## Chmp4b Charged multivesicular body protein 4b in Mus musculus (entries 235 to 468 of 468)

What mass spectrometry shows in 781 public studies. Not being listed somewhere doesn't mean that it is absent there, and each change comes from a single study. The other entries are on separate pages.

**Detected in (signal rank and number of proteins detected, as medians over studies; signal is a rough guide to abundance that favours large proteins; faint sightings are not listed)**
* spleen B cells | rank 1600 of 5900 (2 studies)
* kidney medullary cells | rank 1300 of 4200 (1 study)
* pulmonary artery smooth muscle cells | rank 980 of 2200 (1 study)
* cochlea | rank 750 of 1300 (1 study)
* kidney | rank 1500 of 5200 (21 studies, middle half 1300 to 2000)
* bone marrow pro/pre-B cells | rank 1400 of 4200 (1 study)
* neural stem cells | rank 1300 of 3600 (4 studies, 1000 to 1700)
* epididymal white adipose tissue | rank 1500 of 4800 (5 studies, 570 to 2000)
* motor cortex | rank 970 of 2100 (1 study)
* ovary | rank 1800 of 6900 (2 studies, 1700 to 1900)
* aortic arch | rank 960 of 1900 (2 studies, 880 to 1000)
* spinal cord neural stem cells | rank 1600 of 5400 (1 study)
* heart | rank 1400 of 3900 (29 studies, middle half 1200 to 1600)
* cortex | rank 1300 of 3400 (2 studies, 960 to 1600)
* granulosa cells | rank 1300 of 3200 (1 study)
* glomerular endothelial cells | rank 1400 of 4000 (1 study)
* alveolar type 2 cells | rank 1400 of 3700 (1 study)
* back skin | rank 1300 of 3600 (1 study)
* retinal progenitor cells | rank 1500 of 4700 (1 study)
* LSK hematopoietic stem and progenitor cells | rank 870 of 1500 (1 study)
* tendon | rank 1400 of 3600 (1 study)
* nucleus accumbens | rank 910 of 1600 (3 studies, 890 to 3400)
* embryonic cerebral cortex | rank 1800 of 6200 (2 studies, 1400 to 2200)
* cortical cultures | rank 1200 of 2700 (2 studies, 420 to 1900)
* tear fluid | rank 830 of 1300 (2 studies, 720 to 950)
* full-grown oocytes | rank 1300 of 3200 (2 studies, 820 to 1800)
* brain endothelial cells | rank 1600 of 4300 (5 studies, 780 to 2800)
* forepaw | rank 1400 of 3500 (1 study)
* 2-cell embryo | rank 1100 of 2200 (1 study)
* skeletal muscle | rank 1400 of 3500 (14 studies, middle half 1100 to 1700)
* colon (Mus musculus with Citrobacter rodentium) | rank 1700 of 4700 (1 study)
* mesangial cells | rank 1400 of 3500 (1 study)
* mini-oocytes | rank 1900 of 6000 (1 study)
* spinal cord stem cell cultures | rank 1700 of 4900 (1 study)
* ventral tegmental area | rank 1400 of 3200 (1 study)
* kidney (Mus musculus with Mouse kidney parvovirus) | rank 1100 of 2100 (1 study)
* liver | rank 1800 of 5100 (70 studies, middle half 1400 to 2300)
* hippocampal neurons | rank 2100 of 7300 (2 studies, 1600 to 2700)
* hippocampal CA pyramidal cell layer | rank 1500 of 3800 (1 study)
* primary myoblasts | rank 1800 of 5000 (2 studies, 1700 to 1900)
* hepatocytes | rank 1800 of 5300 (4 studies, 460 to 2400)
* C2C12 myotubes | rank 1600 of 3800 (3 studies, 990 to 2300)
* quadriceps muscle | rank 1600 of 4000 (3 studies, 870 to 1900)
* mIMCD-3 cells | rank 1800 of 5100 (2 studies, 1500 to 2100)
* muscle-tendon junction | rank 1500 of 3400 (1 study)
* brown adipose tissue | rank 1800 of 4700 (7 studies, 1500 to 2800)
* tail tendon | rank 1300 of 2300 (1 study)
* tibialis anterior muscle | rank 1400 of 2800 (1 study)
* aortic root | rank 1300 of 2400 (1 study)
* CT26 cells | rank 1300 of 2100 (1 study)
* flexor digitorum brevis muscle | rank 1100 of 1700 (1 study)
* Y1 cells | rank 1600 of 3400 (1 study)
* LM3 cells | rank 2200 of 5800 (1 study)
* cortical cultures (Mus musculus with Human alphaherpesvirus 1) | rank 1800 of 4100 (1 study)
* dentate gyrus granule cell layer | rank 1800 of 3700 (1 study)
* adipose tissue | rank 2300 of 6500 (1 study)
* glomeruli | rank 2900 of 9700 (1 study)
* corpus callosum | rank 2100 of 5100 (2 studies, 1200 to 3000)
* cortical neurons (Mus musculus with West Nile virus) | rank 2100 of 4800 (1 study)
* sperm | rank 2000 of 4600 (2 studies, 2000 to 2100)
* fetal liver HSPCs | rank 1900 of 3800 (1 study)
* KPK cells | rank 1900 of 3700 (1 study)
* pluripotent stem cells | rank 2600 of 7000 (1 study)
* blood plasma | rank 1600 of 2400 (1 study)
* cerebrospinal fluid | rank 1700 of 2800 (1 study)
* intestinal crypts | rank 2000 of 3800 (2 studies, 2000 to 2100)
* B16-F10 cells | rank 2900 of 7400 (1 study)
* IMG microglial cells | rank 2900 of 7700 (2 studies, 2200 to 3600)
* oocytes and preimplantation embryos | rank 1700 of 2600 (1 study)
* NCU10K cells | rank 2000 of 3600 (1 study)
* MH22a cells | rank 2700 of 6300 (1 study)
* muscle satellite cells | rank 1800 of 2700 (1 study)
* liver endothelial cells | rank 2200 of 4100 (1 study)
* C2C12 cells | rank 2800 of 6100 (2 studies, 1300 to 4200)
* calvaria | rank 2400 of 4600 (1 study)
* lineage-negative bone marrow cells | rank 2200 of 4000 (1 study)
* T-cell blasts | rank 2300 of 4100 (1 study)
* MIN6 cells | rank 2700 of 5600 (2 studies, 660 to 4800)
* KP-1 cells | rank 2300 of 3600 (1 study)
* cardiomyocytes | rank 2800 of 5800 (2 studies, 2800 to 2900)
* cultured hippocampal neurons | rank 2500 of 4400 (1 study)
* cortical astrocytes | rank 3100 of 6500 (1 study)
* dentate gyrus | rank 2400 of 3800 (2 studies, 1800 to 3000)
* ML-1 cells | rank 3500 of 7000 (1 study)
* N9 microglia | rank 3400 of 6300 (1 study)
* activated CD4+ T cells | rank 3000 of 4400 (1 study)
* NSC-34 cells | rank 3900 of 6300 (1 study)

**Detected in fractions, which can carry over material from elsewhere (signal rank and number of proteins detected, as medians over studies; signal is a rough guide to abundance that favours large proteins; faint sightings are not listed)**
* RAW264.7 cells, exosomes | rank 25 of 790 (1 study)
* B16-F1R2 cells, extracellular vesicles | rank 61 of 1500 (1 study)
* RAW264.7 cells, extracellular vesicles | rank 62 of 930 (1 study)
* B16-F1 cells, extracellular vesicles | rank 86 of 1500 (1 study)
* B16-F10 cells, extracellular vesicles | rank 88 of 1400 (2 studies, 56 to 120)
* prostate dorsolateral lobe, extracellular matrix | rank 84 of 1200 (1 study)
* cytotoxic T cells, extracellular vesicles | rank 110 of 1500 (1 study)
* E0771 LM2 cells, plasma membrane | rank 190 of 3300 (1 study)
* bone marrow-derived macrophages, phagosomes | rank 170 of 2100 (1 study)
* 67NR cells, extracellular vesicles | rank 93 of 510 (1 study)
* T-cell blasts, exosomes | rank 240 of 3100 (1 study)
* dermal microvascular endothelial cells, extracellular vesicles | rank 250 of 3300 (1 study)
* blood plasma, extracellular vesicles | rank 180 of 1500 (1 study)
* cortical neuron neurites, neurites | rank 360 of 4500 (1 study)
* stem cells, chromatin | rank 360 of 4300 (1 study)
* RAW264.7 osteoclast-like cells, extracellular vesicles | rank 140 of 610 (1 study)
* iKras PDAC cells, OOPS organic phase | rank 300 of 2600 (1 study)
* Melan-A cells, extracellular vesicles | rank 180 of 830 (1 study)
* MH-S cells, extracellular vesicles | rank 450 of 4300 (1 study)
* K7M2 cells, extracellular vesicles | rank 180 of 700 (1 study)
* MC3T3-E1 cells, matrix vesicles | rank 300 of 1600 (1 study)
* bone marrow, cytoplasm | rank 660 of 7300 (1 study)
* astrocytes, culture medium | rank 480 of 3400 (1 study)
* spinal cord, insoluble fraction | rank 520 of 3800 (1 study)
* cortical neuron soma, soma | rank 690 of 5800 (1 study)
* mesothelial cells, cytosol | rank 600 of 4200 (1 study)
* T-cell blasts, T-cell immunological synaptosomes | rank 580 of 3300 (1 study)
* kidney, nuclear extract | rank 860 of 7200 (1 study)
* cultured cancer cell lines, extracellular vesicles | rank 380 of 1400 (1 study)
* gonadal white adipocytes, culture medium | rank 860 of 6900 (1 study)
* brain endothelial cells, extracellular vesicles | rank 780 of 4900 (1 study)
* bone marrow neutrophils, neutrophil extracellular traps (Mus musculus with SFTS virus) | rank 720 of 4200 (1 study)
* liver, post-nuclear supernatant | rank 690 of 3800 (1 study)
* bone marrow neutrophils, neutrophil extracellular traps | rank 780 of 4600 (1 study)
* brain, extracellular vesicles | rank 740 of 3700 (1 study)
* RAW264.7 cells, phagosomes | rank 660 of 2800 (1 study)
* hippocampus, synaptosomes | rank 790 of 4000 (2 studies, 580 to 1000)
* hippocampus, autophagic vesicles | rank 530 of 1800 (1 study)
* brain and spinal cord, myelin | rank 840 of 4400 (1 study)
* frontal cortex, synaptosomes | rank 700 of 3000 (1 study)
* lung, nuclear extract | rank 1100 of 7400 (1 study)
* lung, insoluble fraction | rank 580 of 2000 (1 study)
* hepatic stellate cells, cytosol | rank 740 of 3100 (1 study)
* skeletal muscle, soluble fraction | rank 760 of 3100 (1 study)
* brain, synaptic vesicles | rank 790 of 3100 (1 study)
* inferior colliculus, synaptosome-enriched P2 fraction | rank 990 of 4700 (1 study)
* mesothelial cells, membranes | rank 880 of 3700 (1 study)
* bone marrow, membranes | rank 1300 of 8500 (1 study)
* brown adipose tissue, mitochondria | rank 1100 of 4300 (1 study)
* cancer-associated fibroblasts, culture medium | rank 1000 of 3400 (1 study)
* cerebral cortex, synaptoneurosomes | rank 1600 of 8600 (1 study)
* embryonic stem cells, chromatin | rank 1600 of 7900 (1 study)
* small intestinal epithelial cells, cytosol | rank 1300 of 4900 (1 study)
* striatum, synaptosomes | rank 1600 of 7800 (1 study)
* embryonic stem cells, nucleus | rank 1700 of 6700 (1 study)

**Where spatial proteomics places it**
* cytoplasm | liver

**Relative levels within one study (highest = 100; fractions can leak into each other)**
* spleen 100, thymus 96, lung 58, kidney 23
* brain 100, kidney 54, liver 42
* skeletal muscle 100, brain 91, large intestine 86, heart 74, down to small intestine 39
* paw skin 100, sciatic nerve 15, dorsal root ganglion 7, dorsal spinal cord 7
* fractions of neural stem cells: whole 100, cytosol 83, nucleus 32
* fractions of 4T1 cells: small extracellular vesicles 100, motile vesicles 23, large extracellular vesicles 16, blebbisomes 11, down to 2800 g pellet 7

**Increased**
* conditioned medium of lethally irradiated mouse 3T3-J2 fibroblast feeder cells | low-quality vs standard-quality feeder layer, medium at 16 h | 1.8-fold (n=3)
* B cells purified from lymph nodes of adult C57BL/6 mice | anti-IgM + IL-4 (40 h) vs naive | 1.5-fold (n=3)
* bone marrow-derived macrophages from mice | LPS (24 h) vs untreated, wild type | 1.8-fold (n=3)
* conditioned medium (secretome) of cultured wild-type mouse bone marrow-derived macrophages | M1 polarisation vs M0, wild-type macrophages | 2.2-fold (n=4)
* bone marrow-derived macrophages differentiated in vitro with M-CSF from C57BL/6J mice | LPS (10 ng/ml, 24 h) vs untreated | 1.7-fold (n=4)
* cochleae of male BALB/c mice vs cochleae of adult male BALB/c mice | neonatal vs normal-hearing adult | 1.7-fold (n=3)
* decellularized extracellular matrix of colon from mice | DSS colitis day 80 vs healthy | 2-fold (n=5)
* isolated colonic epithelial cells of mice | epithelial Dhps deletion vs floxed control, both infected with Citrobacter rodentium | 1.8-fold (n=3)
* cultured early preimplantation embryos of mice | cycloheximide (9 h) vs untreated (9 h) | 2.7-fold (n=2)
* cultured early preimplantation embryos of mice | MG132 (9 h) vs untreated (9 h) | 3.1-fold (n=2)
* epididymal visceral white adipose tissue of mice | 8 weeks high-fat diet vs 8 weeks regular chow | 1.8-fold (n=5)
* epididymal visceral white adipose tissue of mice | 4 weeks high-fat diet then 4 weeks chow vs 8 weeks regular chow | 1.8-fold (n=5)
* heart tissue of mice | heterozygous Chchd10 mutant knock-in vs wild type | 1.5-fold (n=4)
* hearts of mice | Rbm20-R636Q homozygous (DCM) vs wild type, both given PBS | 1.3-fold (n=4)
* neutrophils differentiated from mouse Hoxb8 cells for 4 days vs mouse Hoxb8 cell-derived progenitors, before differentiation | day 4 neutrophils vs day 0 progenitors, control cells | 2-fold (n=3)
* immortalized bone-marrow-derived macrophages from mice | Pam3CSK4 (100 ng/mL, 6 h) vs untreated | 1.6-fold (n=3)
* immortalized bone-marrow-derived macrophages from mice | extracellular Kdo2-lipid A (1 ng/mL, 24 h) vs untreated | 1.6-fold (n=3)
* immortalized bone-marrow-derived macrophages from mice | Pam3CSK4 priming then transfected Kdo2-lipid A vs untreated | 1.6-fold (n=3)
* kidney of adult mice | unilateral ureteral obstruction vs sham operation | 2.5-fold (n=5)
* kidney of adult male C57BL/6 mice | sepsis-associated acute kidney injury vs sepsis without kidney injury, both 24 h after LPS | 1.7-fold (n=6)
* livers of 5-week-old HyD-LIR flox/flox mice | hepatocyte-specific HyD-LIR-Venus expression (Alb-Cre) vs HyD-LIR flox/flox control without Cre | 2.3-fold
* liver of male C57BL/6 mice | CCl4 vs olive oil control | 1.3-fold (n=3)
* livers of adult female mice after 24 h fasting | hepatocyte Tsc1 knockout with RagA GTP vs wild type | 1.7-fold (n=4)
* liver of mice | advanced NASH (fibrotic) vs normal | 1.7-fold (n=8)
* cytoplasmic fraction of livers from 3-month-old C57BL/6 mice | hepatocyte-specific Atg7 knockout vs control | 3-fold
* cytoplasmic fraction of livers from 3-month-old C57BL/6 mice | hepatocyte Atg7 knockout with p62 S351A vs control | 2.1-fold
* mouse macrophages in culture | Neisseria OMVs (50 µg/mL, 24 h) vs PBS | 2.3-fold (n=3)
* cultured primary mouse mast cells | IgE and IL-4 vs untreated | 1.6-fold (n=4)
* cultured primary mouse mast cells | IL-4 and IL-33 vs untreated | 1.6-fold (n=4)
* matrix vesicles isolated from extracellular matrix of MC3T3-E1 mouse osteoblast cultures | day 21 vs day 7 of osteogenic differentiation | 1.6-fold (n=3)
* mouse NIH-3T3 fibroblasts | valinomycin vs vehicle | 1.5-fold (n=3)
* mouse RAW264.7 macrophage cell line | IFN-γ and LPS (24 h) vs untreated | 2.9-fold (n=3, technical repeats)
* RAW264.7-Dox-Cas9 mouse macrophage cells with Cas9 induced by doxycycline | LPS vs untreated, in ROSA control knockout cells | 2-fold (n=3)

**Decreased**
* conditioned medium of lethally irradiated mouse 3T3-J2 fibroblast feeder cells | low-quality vs standard-quality feeder layer, medium at 6 h | 2-fold (n=3)
* adipocyte-derived extracellular vesicles from epididymal white adipose tissue of male C57BL/6J mice, isolated by size-exclusion chromatography | obese vs lean mice, SEC-isolated AdEVs | 2.1-fold (n=4)
* cerebellum of adult mice | insulin glargine vs vehicle, in Atm knockout | 2.4-fold (n=3)
* EpCAM+ colonic epithelial cells sorted from distal colon of C57BL/6 mice | wild-type C. rodentium-attached cells (6 dpi) vs uninfected | 1.4-fold (n=3)
* EpCAM+ colonic epithelial cells sorted from distal colon of C57BL/6 mice | C. rodentium-attached vs non-attached cells, wild-type infection at 6 dpi | 1.7-fold (n=3)
* EpCAM+ colonic epithelial cells sorted from distal colon of C57BL/6 mice | C. rodentium-attached vs non-attached cells, CRM12 infection at 6 dpi | 1.7-fold (n=3)
* mouse HL-1 cardiomyocyte cells | hypoxia (10% O2) 24 h vs normoxia | 2.2-fold (n=3)
* inguinal white adipose tissue of adult male C57BL/6J mice | high-fat diet-induced obesity vs chow-fed control | 1.6-fold (n=5)
* extracellular vesicles from J774 mouse macrophage cultures | Coxiella burnetii infection vs uninfected | 1.9-fold
* liver of C57BL/6N-background mice | Apc/Smad4 intestinal cancer cachexia vs wild-type littermates, females | 1.3-fold (n=2)
* liver of male C57BL/6 mice | NPLC0393 vs no NPLC0393, both with CCl4 | 1.3-fold (n=3)
* cytoplasmic fraction of livers from 3-month-old C57BL/6 mice | p62 T352A knock-in vs p62 wild type, both with hepatocyte Atg7 knockout | 2.4-fold
* primary hepatocytes isolated from liver of adult male C57BL/6NTac mice and 2D-cultured vs liver of adult male C57BL/6NTac mice | 24 h 2D culture of primary hepatocytes vs whole liver | 2.6-fold (n=8)
* serum-free conditioned medium of mouse RAW264.7 macrophage cells | DMXAA (4 h) vs DMSO | 2.1-fold (n=3)
* back skin of adult mice | zileuton vs vehicle gel, both with imiquimod | 1.6-fold (n=6)
* striatum of mice | R6/2 vs non-carrier, both with astrocyte-targeted ZFP | 1.5-fold (n=3)
* murine T cells | hypoxia vs normoxia, wild type | 1.7-fold (n=4)

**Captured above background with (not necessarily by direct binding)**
* streptavidin pull-downs of biotinylated proteins from cortex of adult mice with astrocyte-specific AAV expression | astrocyte TurboID pull-down vs tdTomato control pull-down, both PBS-injected | 5.8-fold (n=3)
* streptavidin pull-downs of biotinylated proteins from cortex of adult mice with astrocyte-specific AAV expression | astrocyte TurboID pull-down vs tdTomato control pull-down, both LPS-injected | 8.7-fold (n=3)
* anti-FLAG pull-downs from crude mitochondria of colon of 13-week-old mice | Tfam-FLAG vs wild-type anti-FLAG pull-down, high-salt buffer | quantified only in FLAG high salt (n=4)
* anti-FLAG pull-downs from crude mitochondria of heart of 13-week-old mice | Tfam-FLAG vs wild-type anti-FLAG pull-down, high-salt buffer | quantified only in FLAG high salt (n=4)
* streptavidin pull-downs from mouse MuTuDC dendritic cells expressing TurboID-IRAP | biotin added vs no biotin, after yeast cell uptake | 2.1-fold (n=4)
* anti-HA lysosome immunoprecipitates from mouse Neuro-2a neuroblastoma cells | TMEM192-3xHA anti-HA LysoIP vs untagged background, cells without human APOE | 14-fold (n=3)
* anti-HA lysosome immunoprecipitates from mouse Neuro-2a neuroblastoma cells | TMEM192-3xHA anti-HA LysoIP vs untagged background, cells expressing human APOE3 | 14-fold (n=3)
* anti-HA lysosome immunoprecipitates from mouse Neuro-2a neuroblastoma cells | TMEM192-3xHA anti-HA LysoIP vs untagged background, cells expressing human APOE4 | 14-fold (n=3)
* anti-FLAG pull-downs from conditionally immortalized mouse podocytes (hsMPs) expressing 3XFLAG-tagged protein | 3XFLAG-YAP pull-down vs 3XFLAG-Ruby pull-down | quantified only in YAP bait (n=5)
* anti-FLAG pull-downs from conditionally immortalized mouse podocytes (hsMPs) expressing 3XFLAG-tagged protein | 3XFLAG-TAZ pull-down vs 3XFLAG-Ruby pull-down | quantified only in TAZ bait (n=5)
* anti-CHD1 pull-downs of crosslinked chromatin from mouse prostate adenocarcinoma epithelial cells vs anti-IgG pull-downs of crosslinked chromatin from mouse prostate adenocarcinoma epithelial cells | CHD1 antibody pull-down vs IgG control pull-down | 34-fold (n=2)
* anti-DDX41 or IgG immunoprecipitates from mouse retina | anti-DDX41 pull-down from wild-type vs IgG control pull-down | 39-fold (n=4)

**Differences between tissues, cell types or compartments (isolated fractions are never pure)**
* extracellular vesicles from mouse 4T1 breast cancer cells | MoVes vs small EVs | 3.9-fold lower (n=3)
* Mus musculus | brain capillary fraction vs whole brain lysate | 1.7-fold higher (n=4)
* Mus musculus synaptic membranes | cerebellum vs hippocampus, males | 1.6-fold lower (n=4)
* Mus musculus | GFP-positive interneurons vs GFP-negative cells, both from sham mice | 2-fold lower (n=6)
* Mus musculus | kidney vs brain | 1.9-fold lower (n=2)
* Mus musculus nuclear extract | kidney vs liver, ZT4 | 3.6-fold higher (n=3)
* Mus musculus nuclear extract | kidney vs liver, ZT7 | 3-fold higher (n=3)
* Mus musculus | abscess vs cortex, 4 days post infection | 2.9-fold higher (n=3)
* Mus musculus | liver vs brain | 2.4-fold lower (n=2)
* Mus musculus | lung vs kidney | 2.2-fold higher (n=3)
* Mus musculus nuclear extract | lung vs liver, ZT7 | 3.3-fold higher (n=3)
* mouse neural stem cells | nucleus vs whole cell input | 3.1-fold lower (n=4)
* mouse neural stem cells | nucleus vs cytosol | 2.6-fold lower (n=4)
* Mus musculus | sorted mast cells vs total peritoneal exudate cells | 2.2-fold lower (n=6)
* Mus musculus T-cell blasts | TIS vs parental cell lysate | 15-fold higher (n=3)
* Mus musculus T-cell blasts | exosomes vs parental cell lysate | 90-fold higher (n=3)
* Mus musculus T-cell blasts | TIS vs parental cell lysate | 52-fold higher (n=3)
* Mus musculus T-cell blasts | exosomes vs parental cell lysate | 3.6-fold higher (n=3)

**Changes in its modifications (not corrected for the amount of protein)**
* S184 phosphorylation (Q9D8B3): 3T3-L1 adipocytes differentiated in culture from fibroblasts | insulin stimulation vs no insulin, both untreated | 1.9-fold lower (n=4)
* S184 phosphorylation (Q9D8B3): mouse 3T3-L1 adipocytes differentiated in culture | TNF vs untreated, both insulin-stimulated | 1.8-fold higher (n=4)
* S184 phosphorylation (Q9D8B3): mouse 3T3-L1 adipocytes differentiated in culture | antimycin A vs untreated, both insulin-stimulated | 1.9-fold higher (n=4)
* S184 phosphorylation (Q9D8B3): mouse 3T3-L1 adipocytes differentiated in culture | TNF vs untreated, both unstimulated | 2.1-fold higher (n=4)
* S223 phosphorylation (Q9D8B3): quiescent primary lung fibroblasts from mice, grown to confluence in culture | 32 °C vs 37 °C, both in 350 mOsm/l medium | 1.7-fold lower (n=2)